**Chaetomium thermophilum CTHT_0033930, DNA-directed RNA polymerases I, II, and III subunit RPABC3 [G0S625]**

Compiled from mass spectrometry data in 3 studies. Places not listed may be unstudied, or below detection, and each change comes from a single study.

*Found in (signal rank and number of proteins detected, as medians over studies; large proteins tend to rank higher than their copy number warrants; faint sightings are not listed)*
cultured cells	rank 2000 of 5000 (1 study)
mycelium	rank 2400 of 3700 (1 study)

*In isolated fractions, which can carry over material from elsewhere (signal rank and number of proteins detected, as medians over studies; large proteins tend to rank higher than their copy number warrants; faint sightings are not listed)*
cultured cells, high-molecular-weight SEC fractions	rank 270 of 3000 (1 study)